**I79_006077, Lipoprotein lipase, Cricetulus griseus**

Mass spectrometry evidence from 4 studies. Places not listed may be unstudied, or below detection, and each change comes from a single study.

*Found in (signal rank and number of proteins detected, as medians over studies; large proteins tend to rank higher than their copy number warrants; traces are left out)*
• CHO-K1GS cells | rank 830 of 4700 (1 study)
• CHO-K1 cells | rank 1600 of 3700 (2 studies, 620 to 2600)

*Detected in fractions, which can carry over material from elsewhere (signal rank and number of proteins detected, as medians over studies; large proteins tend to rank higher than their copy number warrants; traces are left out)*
• CHO cells, culture medium | rank 82 of 1400 (1 study)
• CHO cells, subcellular fractions pooled | rank 550 of 4600 (1 study)

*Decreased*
• non-antibody-producing CHO-K1GS cells grown in shake-flask culture; stationary phase (168 h) vs exponential growth phase (96 h): 2.6x (n=4)